**Toxoplasma gondii TGGT1_248700, Alveolin domain containing intermediate filament IMC12**

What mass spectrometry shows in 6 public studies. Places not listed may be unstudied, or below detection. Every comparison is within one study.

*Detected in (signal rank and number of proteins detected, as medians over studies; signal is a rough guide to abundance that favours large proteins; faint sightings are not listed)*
tachyzoites — rank 350 of 4400 (3 studies, 160 to 780)
cultured cells — rank 530 of 2600 (1 study)

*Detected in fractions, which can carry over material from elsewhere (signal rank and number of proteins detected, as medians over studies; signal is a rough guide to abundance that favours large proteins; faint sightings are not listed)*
tachyzoites, cytoskeleton — rank 39 of 980 (1 study)

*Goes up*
cultured human cells | Toxoplasma gondii infection vs uninfected | quantified only in infected (n=6)